## Aconitate hydratase, mitochondrial (aco2.S) in Xenopus laevis

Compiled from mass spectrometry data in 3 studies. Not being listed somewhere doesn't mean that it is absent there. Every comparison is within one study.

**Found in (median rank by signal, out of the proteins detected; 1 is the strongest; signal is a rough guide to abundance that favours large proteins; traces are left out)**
- oocytes	rank 130 of 5100 (1 study)
- D11 blastomere	rank 160 of 430 (1 study)
- animal cap blastomeres	rank 370 of 740 (1 study)

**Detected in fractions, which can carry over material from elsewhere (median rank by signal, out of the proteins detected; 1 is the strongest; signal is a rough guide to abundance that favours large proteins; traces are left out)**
- D11 blastomere, aspirated subcellular portion	rank 130 of 1200 (1 study)